Oryza sativa Apoptosis inhibitor 5-like protein API5 (API5)

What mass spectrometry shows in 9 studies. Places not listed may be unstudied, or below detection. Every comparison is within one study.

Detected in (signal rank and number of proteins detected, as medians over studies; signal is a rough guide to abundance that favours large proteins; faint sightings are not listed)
seed [rank 1300 of 6000 (1 study)]
leaf [rank 1600 of 6800 (6 studies, 570 to 4800)]
seedling [rank 1300 of 4200 (1 study)]
anther [rank 1100 of 1700 (1 study)]
shoot (Oryza sativa with Rhizoctonia solani) [rank 2500 of 4300 (1 study)]
shoot [rank 2600 of 4300 (1 study)]

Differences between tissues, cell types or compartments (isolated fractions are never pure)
seed vs leaf — Oryza sativa — 1.9-fold higher (n=3)